# Serpina3i – Serine (or cysteine) peptidase inhibitor, clade A, member 3I in Mus musculus

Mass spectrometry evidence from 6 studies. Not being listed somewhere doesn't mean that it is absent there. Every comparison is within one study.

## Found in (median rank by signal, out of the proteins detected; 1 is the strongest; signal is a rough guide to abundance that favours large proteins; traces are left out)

  back skin dermis — #780 of 1900 (1 study)
  ear dermis — #1200 of 2000 (1 study)
  lung — #2700 of 5800 (3 studies, 650 to 3300)
  bone marrow — #3100 of 6200 (1 study)
  gonadal adipose tissue — #3900 of 6400 (1 study)
  kidney glomerulus — #5100 of 8800 (1 study)

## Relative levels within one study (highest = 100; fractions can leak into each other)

  spleen 100, bone marrow 73, lung 66, liver 55, down to brain 12

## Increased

  Lactobacillus reuteri lysate vs untreated, day 8 of differentiation, in 3T3-L1 adipocytes differentiated in culture: quantified only in reuteri day 8 (n=4)